# Phosphatidylcholines, sphingomyelins and ceramides in serum of chow-fed C57BL/6 mice

Serum was taken by cardiac puncture from male C57BL/6 mice kept on standard chow with plain drinking water for 9 months. They were the control group of a diet study on high-fat feeding and bile-acid exposure. Lipids were extracted with methanol and MTBE and measured by targeted HILIC LC-MS/MS, a method that separates lipids by headgroup class.

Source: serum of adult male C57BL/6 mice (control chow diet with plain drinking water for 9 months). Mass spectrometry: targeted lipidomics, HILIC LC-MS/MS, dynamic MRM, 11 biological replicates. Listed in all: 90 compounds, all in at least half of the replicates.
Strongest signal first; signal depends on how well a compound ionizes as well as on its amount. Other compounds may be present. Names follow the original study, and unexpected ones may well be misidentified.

| rank | molecule |
| --- | --- |
| 1 | PC 34:2 |
| 2 | PC 34:1 |
| 3 | PC 36:2 |
| 4 | PC 38:6 |
| 5 | PC 36:4 |
| 6 | PC 32:0 |
| 7 | PC 36:3 |
| 8 | SM 18:1;O2/16:0 |
| 9 | SM 18:1;O2/24:1 |
| 10 | PC 38:4 |
| 11 | PC 38:5 |
| 12 | PC 34:0 |
| 13 | PC 40:6 |
| 14 | PC 36:1 |
| 15 | PC 40:7 |
| 16 | PC 32:1 |
| 17 | SM 18:1;O2/22:0 |
| 18 | PC 38:3 |
| 19 | PC 34:3 |
| 20 | SM 18:1;O2/22:1 |
| 21 | SM 18:1;O2/16:1 |
| 22 | SM 18:1;O2/24:2 |
| 23 | SM 18:0;O2/16:0 |
| 24 | PC 36:5 |
| 25 | SM 18:1;O2/24:0 |
| 26 | PC 36:0 |
| 27 | SM 18:1;O2/18:0 |
| 28 | PC 40:5 |
| 29 | PC 38:0 |
| 30 | PC 30:0 |
| 31 | PC 40:8 |
| 32 | PC 38:2 |
| 33 | PC 38:7 |
| 34 | SM 18:1;O2/18:1 |
| 35 | SM 18:1;O2/20:0 |
| 36 | SM 18:0;O2/22:0 |
| 37 | SM 18:1;O2/22:2 |
| 38 | PC 34:4 |
| 39 | PC 32:2 |
| 40 | SM 18:0;O2/24:0 |
| 41 | SM 18:1;O2/20:1 |
| 42 | PC 40:4 |
| 43 | Cer 18:1;O2/22:2 |
| 44 | SM 18:1;O2/18:2 |
| 45 | SM 18:1;O2/16:2 |
| 46 | PC 38:1 |
| 47 | SM 18:0;O2/18:0 |
| 48 | SM 18:0;O2/20:0 |
| 49 | PC 40:0 |
| 50 | PC 34:5 |
| 51 | PC 40:3 |
| 52 | Cer 18:1;O2/22:5 |
| 53 | PC 36:6 |
| 54 | PC 30:1 |
| 55 | Cer 18:1;O2/24:1 |
| 56 | Cer 18:1;O2/22:4 |
| 57 | Cer 18:1;O2/22:0 |
| 58 | SM 18:1;O2/22:6 |
| 59 | Cer 18:1;O2/24:0 |
| 60 | PC 40:2 |
| 61 | PC 40:1 |
| 62 | Cer 18:1;O2/24:2 |
| 63 | SM 18:1;O2/22:3 |
| 64 | SM 18:1;O2/20:2 |
| 65 | SM 18:1;O2/26:1 |
| 66 | Cer 18:1;O2/22:1 |
| 67 | Cer 18:1;O2/22:3 |
| 68 | Cer 18:1;O2/16:0 |
| 69 | Cer 18:1;O2/20:2 |
| 70 | SM 18:1;O2/22:5 |
| 71 | SM 18:1;O2/22:4 |
| 72 | PC 30:2 |
| 73 | Cer 18:2;O2/24:1 |
| 74 | Cer 18:0;O2/22:0 |
| 75 | Cer 18:2;O2/22:0 |
| 76 | Cer 18:0;O2/24:1 |
| 77 | Cer 18:0;O2/24:0 |
| 78 | Cer 18:0;O2/16:0 |
| 79 | Cer 18:1;O2/20:0 |
| 80 | Cer 18:2;O2/24:2 |
| 81 | Cer 18:1;O2/22:6 |
| 82 | Cer 18:1;O2/16:1 |
| 83 | Cer 18:0;O2/24:2 |
| 84 | Cer 18:0;O2/18:0 |
| 85 | Cer 18:1;O2/20:1 |
| 86 | Cer 18:1;O2/18:0 |
| 87 | Cer 18:1;O2/18:1 |
| 88 | Cer 18:0;O2/20:0 |
| 89 | Cer 18:1;O2/26:0 |
| 90 | Cer 18:2;O2/20:0 |

Phosphatidylcholines dominate, led by PC 34:2 and PC 34:1, as is typical of lipoprotein-rich serum. Sphingomyelin 18:1;O2/16:0 is the main sphingomyelin, and free ceramides are far less abundant. Signal intensities are compared most safely within a class, because ionisation efficiency differs between headgroups.